**FTN_0040 Uncharacterized protein in Francisella tularensis**

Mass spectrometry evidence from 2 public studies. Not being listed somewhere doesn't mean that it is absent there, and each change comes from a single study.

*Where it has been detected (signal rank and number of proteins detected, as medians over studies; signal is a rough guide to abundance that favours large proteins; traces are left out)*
cultured cells; rank 680 of 1300 (1 study)

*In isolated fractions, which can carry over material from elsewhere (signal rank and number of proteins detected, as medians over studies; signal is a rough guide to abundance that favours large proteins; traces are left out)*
cultured cells, membranes; rank 250 of 1100 (1 study)

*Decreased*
membrane-enriched fraction of Francisella tularensis subsp. novicida U112 cultures; lpxD1 null mutant vs wild type, both at 21 °C: 1.7-fold (n=3)